**Buthionine sulfoximine in rat INS-1 832/13 insulinoma cells without β-mercaptoethanol: metabolite changes**

Buthionine sulfoximine (BSO) blocks glutamate-cysteine ligase, which catalyses the first step of glutathione synthesis, and so depletes the cell's main antioxidant thiol. Rat INS-1 832/13 β-cell-like insulinoma cells were given BSO or left untreated for 24 hours. Both groups were in medium lacking the usual β-mercaptoethanol supplement, a condition that deepens glutathione loss. Before extraction all cells went through an insulin secretion assay at low (2.5 mM) glucose, and polar metabolites were then measured by HILIC LC-MS in negative mode.

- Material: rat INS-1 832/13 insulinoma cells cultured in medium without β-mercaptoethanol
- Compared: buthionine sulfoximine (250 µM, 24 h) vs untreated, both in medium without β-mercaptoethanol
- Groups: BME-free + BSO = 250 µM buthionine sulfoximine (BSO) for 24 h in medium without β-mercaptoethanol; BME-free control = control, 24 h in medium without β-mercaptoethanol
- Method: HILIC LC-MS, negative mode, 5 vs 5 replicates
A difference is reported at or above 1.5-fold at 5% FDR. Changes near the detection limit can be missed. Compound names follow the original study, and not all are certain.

Of 52 compounds tested, 1 was higher and 1 lower in “BME-free + BSO” than in “BME-free control”.

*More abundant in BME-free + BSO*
metabolite	factor	replicates_agreeing	q
Inosine	1.6×	4/5	0.04

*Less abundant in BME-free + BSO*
name	factor	replicates_agreeing	q
AMP	1.6×	5/5	0.01

Two metabolites pass the test, both changing by about 1.6-fold, and they sit on the same purine pathway. AMP falls while inosine rises, which fits increased breakdown of adenine nucleotides toward inosine under glutathione depletion. The cells had just been incubated at low glucose, which can itself affect adenine nucleotide levels in β-cells.